RPS17D (Small ribosomal subunit protein eS17w), Arabidopsis thaliana

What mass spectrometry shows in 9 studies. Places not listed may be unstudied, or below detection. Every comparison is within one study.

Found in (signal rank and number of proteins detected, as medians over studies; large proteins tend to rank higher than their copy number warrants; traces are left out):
• cultured cells — #350 of 3500 (1 study)
• root — #4200 of 7600 (3 studies, 4000 to 4200)
• whole plant — #4200 of 6500 (3 studies, 2800 to 6600)
• shoot — #4200 of 6100 (2 studies, 4000 to 4300)

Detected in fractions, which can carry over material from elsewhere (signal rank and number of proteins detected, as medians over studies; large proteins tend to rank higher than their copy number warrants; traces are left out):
• root, plasma membrane — #170 of 4800 (1 study)

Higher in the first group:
• Arabidopsis thaliana plants; carbon starvation vs control with carbon, in atg5 knockout: 19x (n=4)
• Arabidopsis thaliana plants; carbon starvation vs control with carbon, in atg7 knockout: 4.8x (n=4)
• Arabidopsis thaliana plants; carbon starvation vs control with carbon, in atg8 nine-gene mutant: 2.5x (n=4)

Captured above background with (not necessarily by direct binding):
• oligo(dT) RNA interactome capture pull-downs from leaves of mature Arabidopsis thaliana Col-0 plants; UV crosslinked vs non-crosslinked oligo(dT) capture: 230x (n=4)